## LOC108704179 Serine/threonine-protein phosphatase, Xenopus laevis

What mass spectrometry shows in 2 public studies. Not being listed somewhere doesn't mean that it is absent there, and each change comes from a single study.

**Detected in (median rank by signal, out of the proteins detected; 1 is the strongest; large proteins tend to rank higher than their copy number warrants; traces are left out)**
oocytes; no. 1600 of 5100 (1 study)

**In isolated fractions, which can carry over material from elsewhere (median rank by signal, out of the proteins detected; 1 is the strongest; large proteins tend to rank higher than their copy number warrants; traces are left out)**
egg extract, chromatin; no. 78 of 1200 (1 study)

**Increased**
Polk depletion vs mock depletion, on UV-C treated sperm chromatin — chromatin-bound proteins from sperm chromatin incubated in Xenopus laevis egg extract — 1.6x (n=4)